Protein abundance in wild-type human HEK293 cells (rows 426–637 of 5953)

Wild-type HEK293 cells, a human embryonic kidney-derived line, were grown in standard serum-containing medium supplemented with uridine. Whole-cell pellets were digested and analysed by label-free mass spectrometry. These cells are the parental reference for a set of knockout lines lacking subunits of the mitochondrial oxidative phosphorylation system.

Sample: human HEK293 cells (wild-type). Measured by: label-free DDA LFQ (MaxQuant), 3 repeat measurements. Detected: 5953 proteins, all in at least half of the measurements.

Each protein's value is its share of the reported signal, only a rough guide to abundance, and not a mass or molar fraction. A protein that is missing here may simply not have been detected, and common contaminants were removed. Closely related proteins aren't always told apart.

rank	gene	share (ppm)	seen in
426	YWHAG	400	3/3
427	EIF4A3	400	3/3
428	HSD17B10	400	3/3
429	EBP	400	3/3
430	SFXN1	400	3/3
431	RPL13A	400	3/3
432	RPL34	400	3/3
433	TARDBP	390	3/3
434	TOMM7	390	3/3
435	RPS26/RPS26P11	390	3/3
436	CSTB	390	3/3
437	DAZAP1	390	3/3
438	ATP5ME	390	3/3
439	SRP9	390	3/3
440	SERPINH1	390	3/3
441	STUB1	390	3/3
442	BOLA2	390	3/3
443	EZR	390	3/3
444	SDHA	380	3/3
445	ECH1	380	3/3
446	EIF4H	380	3/3
447	EFTUD2	380	3/3
448	SLC16A1	380	3/3
449	DSTN	380	3/3
450	MYL12B/MYL12A/MYL9	370	3/3
451	PNN	370	3/3
452	APRT	370	3/3
453	PCMT1	370	3/3
454	PAICS	370	3/3
455	AIFM1	370	3/3
456	PLEC	370	3/3
457	NOP56	370	3/3
458	RPS15	370	3/3
459	CYC1	370	3/3
460	RAB5C	370	3/3
461	CACYBP	370	3/3
462	TPT1	370	3/3
463	TBCB	360	3/3
464	RCC1	360	3/3
465	RNPS1	360	3/3
466	DPYSL2	360	3/3
467	CLIC1	360	3/3
468	DDX54	360	3/3
469	CAND1	360	3/3
470	NDRG1	360	3/3
471	CKAP4	350	3/3
472	RAP1B/RAP1BL	350	3/3
473	PSMA1	350	3/3
474	MSN	350	3/3
475	TOMM20	350	3/3
476	GARS1	350	3/3
477	LMAN1	350	3/3
478	ALMS1	350	2/3
479	AHSA1	350	3/3
480	EIF1AX/EIF1AY	350	3/3
481	RCN1	350	3/3
482	KRT18	350	3/3
483	DBI	340	3/3
484	HADHB	340	3/3
485	SCO1	340	3/3
486	PIP4K2A	340	3/3
487	NASP	340	3/3
488	COX17	340	3/3
489	SF3A1	340	3/3
490	THRAP3	340	3/3
491	UBE2L3	340	3/3
492	MTHFD1	340	3/3
493	PRKDC	340	3/3
494	TAF15	340	3/3
495	PSMA7	330	3/3
496	DHX15	330	3/3
497	DHX30	330	3/3
498	RBM14	330	3/3
499	ARF1/ARF3	330	3/3
500	TPM3	330	3/3
501	ACO2	330	3/3
502	SRCAP	330	3/3
503	TFAM	330	3/3
504	NOP58	330	3/3
505	GLRX3	330	3/3
506	ANXA5	330	3/3
507	EWSR1	330	3/3
508	SNRPC	330	3/3
509	LMNA	330	3/3
510	RTTN	320	3/3
511	ERP29	320	3/3
512	SKP1	320	3/3
513	DKC1	320	3/3
514	SRSF10	320	3/3
515	SDHB	320	3/3
516	EBNA1BP2	320	3/3
517	TOMM40	320	3/3
518	RTCB	310	3/3
519	LGALS3BP	310	3/3
520	GSPT2	310	3/3
521	EIF3K	310	3/3
522	CAP1	310	3/3
523	UBE2I	310	3/3
524	STRAP	310	3/3
525	ACIN1	310	3/3
526	SNRNP200	310	3/3
527	SNRPF	310	3/3
528	CNPY2	310	3/3
529	ATP5F1EP2/ATP5F1E	310	3/3
530	NUTF2	310	3/3
531	MCM2	300	3/3
532	EIF3I	300	3/3
533	ELOC	300	3/3
534	TOP2A	300	3/3
535	SSRP1	300	3/3
536	GLUD1/GLUD2	300	3/3
537	ATIC	300	3/3
538	RPN2	300	3/3
539	H1-10	300	3/3
540	CALU	300	3/3
541	SNRPA1	300	3/3
542	LONP1	300	3/3
543	LMAN2	300	3/3
544	DDX1	300	3/3
545	TRA2A	300	3/3
546	SF3B2	300	3/3
547	PMPCA	300	3/3
548	SAFB	300	3/3
549	TXNDC12	300	3/3
550	PSIP1	300	3/3
551	DDX18	300	3/3
552	AHNAK	300	3/3
553	TTN	290	3/3
554	PSME3	290	3/3
555	EPPK1	290	3/3
556	EIF2S3/EIF2S3B	290	3/3
557	ANP32B	290	3/3
558	PSMB1	290	3/3
559	CSNK2B	290	3/3
560	DBN1	290	3/3
561	BRIX1	290	3/3
562	BLMH	290	3/3
563	APEX1	290	3/3
564	ATP5MG	290	3/3
565	RUVBL2	290	3/3
566	GNG5	290	3/3
567	UQCRB	290	3/3
568	ATP2A2	290	3/3
569	UQCRH	290	3/3
570	TMX1	290	3/3
571	RALY	290	3/3
572	TMCO1	290	3/3
573	STMN2	280	3/3
574	YWHAH	280	3/3
575	PDHB	280	3/3
576	APMAP	280	3/3
577	GLA	280	3/3
578	RPL32	280	3/3
579	RHOG	280	3/3
580	CARS2	280	3/3
581	CBR1	280	3/3
582	CHCHD3	280	3/3
583	PDCD6	280	3/3
584	SLC3A2	280	3/3
585	SNRPD1	280	3/3
586	UBA2	280	3/3
587	PLS3	280	3/3
588	STOML2	280	3/3
589	NPEPPS	280	3/3
590	MAPRE1	280	3/3
591	RBM4	270	3/3
592	HDGF	270	3/3
593	EIF3B	270	3/3
594	STX4	270	3/3
595	UBE2V1	270	3/3
596	PRDX5	270	3/3
597	ESD	270	3/3
598	NCOR1	270	3/3
599	NUP62	270	3/3
600	VCL	270	3/3
601	LMNB2	270	3/3
602	MAT2A	270	3/3
603	SF3B5	270	3/3
604	CDC42	270	3/3
605	ATAD3A	270	3/3
606	NDUFA13	270	3/3
607	PNP	270	3/3
608	RTN3	270	3/3
609	HDAC2	270	3/3
610	SPTAN1	270	3/3
611	SSR4	270	3/3
612	PPP2CA	270	3/3
613	SF3B1	270	3/3
614	DARS1	270	3/3
615	TIMM44	270	3/3
616	CTSD	260	3/3
617	EIF2S1	260	3/3
618	HSPA4	260	3/3
619	SCP2	260	3/3
620	ABCF1	260	3/3
621	NPM3	260	3/3
622	CA2	260	3/3
623	NUP107	260	3/3
624	EPRS1	260	3/3
625	PSMC4	260	3/3
626	CAPZB	260	3/3
627	NUP93	260	3/3
628	PAFAH1B3	260	3/3
629	FDPS	260	3/3
630	CROCC	260	3/3
631	NDUFA8	260	3/3
632	CNBP	260	3/3
633	TMA7/TMA7B	260	3/3
634	EIF3A	260	3/3
635	PSMA6	260	3/3
636	TFIP11	250	3/3
637	TOMM6	250	3/3